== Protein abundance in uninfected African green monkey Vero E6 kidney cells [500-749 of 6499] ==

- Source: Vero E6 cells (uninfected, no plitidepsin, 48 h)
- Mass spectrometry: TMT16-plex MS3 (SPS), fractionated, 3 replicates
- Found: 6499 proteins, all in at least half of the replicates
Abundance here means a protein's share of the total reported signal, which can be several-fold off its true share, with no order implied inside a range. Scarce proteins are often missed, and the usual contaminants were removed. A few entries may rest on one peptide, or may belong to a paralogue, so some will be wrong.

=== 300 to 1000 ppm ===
Symbol	Protein	Matched species
ACOX1	Peroxisomal acyl-coenzyme A oxidase 1	Homo sapiens
ACSL1	Long-chain-fatty-acid--CoA ligase 1	Homo sapiens
ACTR3	Actin-related protein 3	Homo sapiens
AGPS	Alkyldihydroxyacetonephosphate synthase, peroxisomal	Homo sapiens
ALCAM	CD166 antigen	Homo sapiens
ALDH18A1	Delta-1-pyrroline-5-carboxylate synthase	Homo sapiens
ALDH7A1	Alpha-aminoadipic semialdehyde dehydrogenase	Homo sapiens
ALDH9A1	4-trimethylaminobutyraldehyde dehydrogenase	Homo sapiens
ALPK2	Alpha-protein kinase 2	Homo sapiens
ANXA11	Annexin A11	Homo sapiens
AP2B1	AP-2 complex subunit beta	Homo sapiens
ASS1	Argininosuccinate synthase	Homo sapiens
ATP2A2	Sarcoplasmic/endoplasmic reticulum calcium ATPase 2	Homo sapiens
ATXN2L	Ataxin-2-like protein	Homo sapiens
BCLAF1	Bcl-2-associated transcription factor 1	Homo sapiens
BLMH	Bleomycin hydrolase	Homo sapiens
BZW1	eIF5-mimic protein 2	Homo sapiens
CALU	Calumenin	Homo sapiens
CAPN1	Calpain-1 catalytic subunit	Macaca fascicularis
CAPRIN1	Caprin-1	Homo sapiens
CBX5	Chromobox protein homolog 5	Homo sapiens
CDC37	Hsp90 co-chaperone Cdc37	Homo sapiens
CDC5L	Cell division cycle 5-like protein	Homo sapiens
CEP170	Centrosomal protein of 170 kDa	Homo sapiens
CHCHD3	MICOS complex subunit MIC19	Homo sapiens
CLIP1	CAP-Gly domain-containing linker protein 1	Homo sapiens
CLPX	ATP-dependent clpX-like chaperone, mitochondrial	Homo sapiens
CLUH	Clustered mitochondria protein homolog	Homo sapiens
CORO1B	Coronin-1B	Pongo abelii
CRYBG1	Beta/gamma crystallin domain-containing protein 1	Homo sapiens
CSDE1	Cold shock domain-containing protein E1	Homo sapiens
CUL3	Cullin-3	Homo sapiens
DBN1	Drebrin	Homo sapiens
DDX19A	ATP-dependent RNA helicase DDX19A	Homo sapiens
DDX42	ATP-dependent RNA helicase DDX42	Homo sapiens
DDX6	Probable ATP-dependent RNA helicase DDX6	Homo sapiens
DEK	Protein DEK	Homo sapiens
DLD	Dihydrolipoyl dehydrogenase, mitochondrial	Macaca fascicularis
DNAJC13	DnaJ homolog subfamily C member 13	Homo sapiens
DPYSL2	Dihydropyrimidinase-related protein 2	Homo sapiens
DYNC2H1	Cytoplasmic dynein 2 heavy chain 1	Homo sapiens
EIF2S1	Eukaryotic translation initiation factor 2 subunit 1	Homo sapiens
EIF2S2	Eukaryotic translation initiation factor 2 subunit 2	Homo sapiens
EIF4A1	Eukaryotic initiation factor 4A-I	Homo sapiens
EIF5A	Eukaryotic translation initiation factor 5A-1	Homo sapiens
EML2	Echinoderm microtubule-associated protein-like 2	Homo sapiens
EPB41L1	Band 4.1-like protein 1	Homo sapiens
EPS8	Epidermal growth factor receptor kinase substrate 8	Pongo abelii
ESD	S-formylglutathione hydrolase	Homo sapiens
ETF1	Eukaryotic peptide chain release factor subunit 1	Homo sapiens
FDXR	NADPH:adrenodoxin oxidoreductase, mitochondrial	Homo sapiens
FLII	Protein flightless-1 homolog	Homo sapiens
FLOT1	Flotillin-1	Macaca mulatta
FXR1	RNA-binding protein FXR1	Homo sapiens
G3BP1	Ras GTPase-activating protein-binding protein 1	Homo sapiens
GCLM	Glutamate--cysteine ligase regulatory subunit	Homo sapiens
GDI2	Rab GDP dissociation inhibitor beta	Homo sapiens
GEMIN5	Gem-associated protein 5	Homo sapiens
GGT1	Glutathione hydrolase 1 proenzyme	Homo sapiens
GLG1	Golgi apparatus protein 1	Homo sapiens
GLRX3	Glutaredoxin-3	Homo sapiens
GNPDA1	Glucosamine-6-phosphate deaminase 1	Homo sapiens
GOT1	Aspartate aminotransferase, cytoplasmic	Macaca fascicularis
GRB7	Growth factor receptor-bound protein 7	Homo sapiens
GTPBP4	GTP-binding protein 4	Homo sapiens
HMGB3	High mobility group protein B3	Homo sapiens
HNRNPF	Heterogeneous nuclear ribonucleoprotein F	Homo sapiens
HP1BP3	Heterochromatin protein 1-binding protein 3	Homo sapiens
HSD17B4	Peroxisomal multifunctional enzyme type 2	Homo sapiens
ILK	Scaffold protein ILK	Homo sapiens
ITGA3	Integrin alpha-3	Homo sapiens
ITPR3	Inositol 1,4,5-trisphosphate-gated calcium channel ITPR3	Homo sapiens
JPT2	Jupiter microtubule associated homolog 2	Homo sapiens
LACTB2	Endoribonuclease LACTB2	Homo sapiens
LARP1	La-related protein 1	Homo sapiens
LETM1	Mitochondrial proton/calcium exchanger protein	Homo sapiens
LGALS1	Galectin-1	Homo sapiens
LRPAP1	Alpha-2-macroglobulin receptor-associated protein	Homo sapiens
LRRC47	Leucine-rich repeat-containing protein 47	Homo sapiens
LUC7L3	Luc7-like protein 3	Homo sapiens
LUZP1	Leucine zipper protein 1	Homo sapiens
MACROH2A2	Core histone macro-H2A.2	Homo sapiens
MCM6	DNA replication licensing factor MCM6	Homo sapiens
MCM7	DNA replication licensing factor MCM7	Homo sapiens
MSH2	DNA mismatch repair protein Msh2	Chlorocebus sabaeus
MTOR	Serine/threonine-protein kinase mTOR	Homo sapiens
MVP	Major vault protein	Homo sapiens
MYO1B	Unconventional myosin-Ib	Homo sapiens
MYO6	Unconventional myosin-VI	Homo sapiens
NAA15	N-alpha-acetyltransferase 15, NatA auxiliary subunit	Homo sapiens
NASP	Nuclear autoantigenic sperm protein	Homo sapiens
NEMF	Ribosome quality control complex subunit NEMF	Homo sapiens
NME2	Nucleoside diphosphate kinase B	Homo sapiens
NPC2	NPC intracellular cholesterol transporter 2	Homo sapiens
NSUN2	RNA cytosine C(5)-methyltransferase NSUN2	Homo sapiens
NUP133	Nuclear pore complex protein Nup133	Homo sapiens
NUP155	Nuclear pore complex protein Nup155	Homo sapiens
NUP210	Nuclear pore membrane glycoprotein 210	Homo sapiens
PABPC4	Polyadenylate-binding protein 4	Homo sapiens
PACSIN2	Protein kinase C and casein kinase substrate in neurons protein 2	Homo sapiens
PCYOX1	Prenylcysteine oxidase 1	Macaca fascicularis
PDAP1	28 kDa heat- and acid-stable phosphoprotein	Homo sapiens
PEBP1	Phosphatidylethanolamine-binding protein 1	Macaca fascicularis
PES1	Pescadillo homolog	Homo sapiens
PHB1	Prohibitin 1	Homo sapiens
PLXNB2	Plexin-B2	Homo sapiens
PNP	Purine nucleoside phosphorylase	Homo sapiens
POR	NADPH--cytochrome P450 reductase	Homo sapiens
PPA2	Inorganic pyrophosphatase 2, mitochondrial	Homo sapiens
PPP5C	Serine/threonine-protein phosphatase 5	Homo sapiens
PRKAR1A	cAMP-dependent protein kinase type I-alpha regulatory subunit	Homo sapiens
PRKCSH	Glucosidase 2 subunit beta	Homo sapiens
PRPF19	Pre-mRNA-processing factor 19	Homo sapiens
PRPF40A	Pre-mRNA-processing factor 40 homolog A	Homo sapiens
PSMA7	Proteasome subunit alpha type-7	Homo sapiens
PSMD12	26S proteasome non-ATPase regulatory subunit 12	Homo sapiens
PTPN11	Tyrosine-protein phosphatase non-receptor type 11	Homo sapiens
PTPN13	Tyrosine-protein phosphatase non-receptor type 13	Homo sapiens
RAB7A	Ras-related protein Rab-7a	Homo sapiens
RALY	RNA-binding protein Raly	Homo sapiens
RANGAP1	Ran GTPase-activating protein 1	Homo sapiens
RBM28	RNA-binding protein 28	Homo sapiens
RCC1	Regulator of chromosome condensation	Homo sapiens
RDX	Radixin	Homo sapiens
RO60	RNA-binding protein RO60	Homo sapiens
ROCK2	Rho-associated protein kinase 2	Homo sapiens
RPL17	Large ribosomal subunit protein uL22	Homo sapiens
RPL18	Large ribosomal subunit protein eL18	Homo sapiens
RPL19	Large ribosomal subunit protein eL19	Homo sapiens
RPL24	Large ribosomal subunit protein eL24	Homo sapiens
RPL27	Large ribosomal subunit protein eL27	Homo sapiens
RPL27A	Large ribosomal subunit protein uL15	Macaca fascicularis
RPL35A	Large ribosomal subunit protein eL33	Homo sapiens
RPL9	Large ribosomal subunit protein uL6	Homo sapiens
RPN2	Dolichyl-diphosphooligosaccharide--protein glycosyltransferase subunit 2	Homo sapiens
RPS16	Small ribosomal subunit protein uS9	Homo sapiens
RPS19	Small ribosomal subunit protein eS19	Homo sapiens
RPS20	Small ribosomal subunit protein uS10	Homo sapiens
RPS8	Small ribosomal subunit protein eS8	Homo sapiens
RRP12	RRP12-like protein	Homo sapiens
RSL1D1	Ribosomal L1 domain-containing protein 1	Homo sapiens
SART1	U4/U6.U5 tri-snRNP-associated protein 1	Homo sapiens
SEPTIN9	Septin-9	Homo sapiens
SHMT2	Serine hydroxymethyltransferase, mitochondrial	Homo sapiens
SLC25A11	Mitochondrial 2-oxoglutarate/malate carrier protein	Homo sapiens
SLC3A2	Amino acid transporter heavy chain SLC3A2	Homo sapiens
SNRPB	Small nuclear ribonucleoprotein-associated proteins B and B'	Homo sapiens
SNRPC	U1 small nuclear ribonucleoprotein C	Homo sapiens
SNX6	Sorting nexin-6	Homo sapiens
SRP72	Signal recognition particle subunit SRP72	Homo sapiens
SRRT	Serrate RNA effector molecule homolog	Pongo abelii
SSRP1	FACT complex subunit SSRP1	Homo sapiens
STOM	Stomatin	Homo sapiens
SUCLG1	Succinate--CoA ligase [ADP/GDP-forming] subunit alpha, mitochondrial	Homo sapiens
SUGT1	Protein SGT1 homolog	Homo sapiens
SUPT6H	Transcription elongation factor SPT6	Homo sapiens
SUPV3L1	ATP-dependent RNA helicase SUPV3L1, mitochondrial	Homo sapiens
TFG	Protein TFG	Homo sapiens
TMED10	Transmembrane emp24 domain-containing protein 10	Homo sapiens
TMPO	Lamina-associated polypeptide 2, isoforms beta/gamma	Homo sapiens
TOMM70	Mitochondrial import receptor subunit TOM70	Homo sapiens
TP53BP2	Apoptosis-stimulating of p53 protein 2	Homo sapiens
TPM1	Tropomyosin alpha-1 chain	Homo sapiens
TPMT	Thiopurine S-methyltransferase	Chlorocebus sabaeus
UBE2N	Ubiquitin-conjugating enzyme E2 N	Homo sapiens
UBP5	Ubiquitin carboxyl-terminal hydrolase 5	Pongo abelii
UBTF	Nucleolar transcription factor 1	Homo sapiens
UGGT1	UDP-glucose:glycoprotein glucosyltransferase 1	Homo sapiens
UQCRC1	Cytochrome b-c1 complex subunit 1, mitochondrial	Homo sapiens
USO1	General vesicular transport factor p115	Homo sapiens
USP14	Ubiquitin carboxyl-terminal hydrolase 14	Pan troglodytes
UTP20	Small subunit processome component 20 homolog	Homo sapiens
VAPB	Vesicle-associated membrane protein-associated protein B/C	Homo sapiens
VAT1	Synaptic vesicle membrane protein VAT-1 homolog	Homo sapiens
VDAC3	Non-selective voltage-gated ion channel VDAC3	Homo sapiens
VPS35	Vacuolar protein sorting-associated protein 35	Homo sapiens
WDR82	WD repeat-containing protein 82	Homo sapiens
YBX1	Y-box-binding protein 1	Homo sapiens

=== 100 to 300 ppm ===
Symbol	Description	Organism
AACS	Acetoacetyl-CoA synthetase	Macaca fascicularis
AK4	Adenylate kinase 4, mitochondrial	Pongo abelii
AP3B1	AP-3 complex subunit beta-1	Homo sapiens
ARF3/ARF1	ADP-ribosylation factor 3	Homo sapiens
ARHGAP1	Rho GTPase-activating protein 1	Homo sapiens
ARPC4	Actin-related protein 2/3 complex subunit 4	Homo sapiens
ATP6V1C1	V-type proton ATPase subunit C 1	Homo sapiens
ATXN10	Ataxin-10	Macaca fascicularis
BAG6	Large proline-rich protein BAG6	Homo sapiens
BIRC6	Dual E2 ubiquitin-conjugating enzyme/E3 ubiquitin-protein ligase BIRC6	Homo sapiens
CDC42	Cell division control protein 42 homolog	Homo sapiens
COL4A1	Collagen alpha-1(IV) chain	Homo sapiens
CSNK2A1	Casein kinase II subunit alpha	Homo sapiens
CTCF	Transcriptional repressor CTCF	Homo sapiens
CTPS1	CTP synthase 1	Homo sapiens
DNAJA1	DnaJ homolog subfamily A member 1	Homo sapiens
DNAJB1	DnaJ homolog subfamily B member 1	Homo sapiens
DNAJC7	DnaJ homolog subfamily C member 7	Homo sapiens
DNAJC9	DnaJ homolog subfamily C member 9	Homo sapiens
DRG1	Developmentally-regulated GTP-binding protein 1	Homo sapiens
EDF1	Endothelial differentiation-related factor 1	Homo sapiens
EHD1	EH domain-containing protein 1	Homo sapiens
EIF3J	Eukaryotic translation initiation factor 3 subunit J	Pongo abelii
ERMP1	Endoplasmic reticulum metallopeptidase 1	Homo sapiens
FAM50A	Protein FAM50A	Homo sapiens
FARSB	Phenylalanine--tRNA ligase beta subunit	Homo sapiens
FKBP9	Peptidyl-prolyl cis-trans isomerase FKBP9	Homo sapiens
H6PD	GDH/6PGL endoplasmic bifunctional protein	Homo sapiens
HK2	Hexokinase-2	Homo sapiens
HLTF	Helicase-like transcription factor	Homo sapiens
HNRNPA0	Heterogeneous nuclear ribonucleoprotein A0	Homo sapiens
IPO7	Importin-7	Homo sapiens
IPO9	Importin-9	Homo sapiens
IQGAP3	Ras GTPase-activating-like protein IQGAP3	Homo sapiens
ISCU	Iron-sulfur cluster assembly enzyme ISCU	Homo sapiens
ITGB2	Integrin beta-2	Homo sapiens
KDM3B	Lysine-specific demethylase 3B	Homo sapiens
LRP2	Low-density lipoprotein receptor-related protein 2	Homo sapiens
MKI67	Proliferation marker protein Ki-67	Homo sapiens
MRPL11	Large ribosomal subunit protein uL11m	Homo sapiens
MSI2	RNA-binding protein Musashi homolog 2	Homo sapiens
MYH14	Myosin-14	Homo sapiens
MYL12A	Myosin regulatory light chain 12A	Homo sapiens
NACA	Nascent polypeptide-associated complex subunit alpha, muscle-specific form	Homo sapiens
NCAPH	Condensin complex subunit 2	Homo sapiens
NHSL3	NHS-like protein 3	Homo sapiens
NOP58	Nucleolar protein 58	Macaca fascicularis
NUCB1	Nucleobindin-1	Homo sapiens
NUFIP2	FMR1-interacting protein NUFIP2	Homo sapiens
OLA1	Obg-like ATPase 1	Homo sapiens
OPA1	Dynamin-like GTPase OPA1, mitochondrial	Pongo abelii
PAFAH1B3	Platelet-activating factor acetylhydrolase IB subunit alpha1	Homo sapiens
PSMA6	Proteasome subunit alpha type-6	Homo sapiens
PSMD7	26S proteasome non-ATPase regulatory subunit 7	Homo sapiens
PSME3	Proteasome activator complex subunit 3	Homo sapiens
PUF60	Poly(U)-binding-splicing factor PUF60	Homo sapiens
RAB35	Ras-related protein Rab-35	Homo sapiens
RPS14	Small ribosomal subunit protein uS11	Homo sapiens
RPS6KA1	Ribosomal protein S6 kinase alpha-1	Homo sapiens
SEC23IP	SEC23-interacting protein	Homo sapiens
SLTM	SAFB-like transcription modulator	Homo sapiens
SON	Protein SON	Homo sapiens
SRP9	Signal recognition particle 9 kDa protein	Macaca fascicularis
STRAP	Serine-threonine kinase receptor-associated protein	Homo sapiens
TECR	Very-long-chain enoyl-CoA reductase	Homo sapiens
TJP2	Tight junction protein 2	Homo sapiens
TNPO3	Transportin-3	Homo sapiens
UQCRFS1	Cytochrome b-c1 complex subunit Rieske, mitochondrial	Theropithecus gelada
VRK1	Serine/threonine-protein kinase VRK1	Homo sapiens
WASHC4	WASH complex subunit 4	Homo sapiens
YWHAH	14-3-3 protein eta	Homo sapiens
ZC3H15	Zinc finger CCCH domain-containing protein 15	Homo sapiens